# I1M592 (threonine synthase), Glycine max

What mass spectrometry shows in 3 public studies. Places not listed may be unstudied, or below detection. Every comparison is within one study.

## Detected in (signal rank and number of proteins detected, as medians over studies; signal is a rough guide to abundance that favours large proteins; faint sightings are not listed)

- alternative protein food: no. 1500 of 4300 (1 study)
- seed: no. 1500 of 3500 (1 study)
- leaf: no. 4200 of 7200 (1 study)